## Staphylococcus aureus SAOUHSC_00917 (YbhB/YbcL family Raf kinase inhibitor-like protein)

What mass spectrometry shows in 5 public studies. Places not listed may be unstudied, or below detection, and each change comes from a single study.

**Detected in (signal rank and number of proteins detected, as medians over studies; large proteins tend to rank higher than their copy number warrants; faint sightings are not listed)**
  cultured cells: no. 860 of 1600 (3 studies, 390 to 890)

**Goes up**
  monensin-resistant mutant 2 vs susceptible parent strain [Staphylococcus aureus USA300 JE2 strains grown in Mueller-Hinton broth]: 1.5-fold (n=2)
  monensin-resistant mutant 3 vs susceptible parent strain [Staphylococcus aureus USA300 JE2 strains grown in Mueller-Hinton broth]: 1.4-fold (n=2)
  monensin-resistant mutant 4 vs susceptible parent strain [Staphylococcus aureus USA300 JE2 strains grown in Mueller-Hinton broth]: 1.5-fold (n=2)

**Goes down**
  A549 cell infection environment vs TSB medium [ciprofloxacin-resistant Staphylococcus aureus (strain NCTC 8325 background)]: 1.6-fold (n=3)

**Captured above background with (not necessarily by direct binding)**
  HPOXyne probe pull-down vs DMSO control pull-down [streptavidin pull-downs of desthiobiotin-clicked proteins from Staphylococcus aureus NCTC 8325 cells]: quantified only in HPOXyne probe (n=3)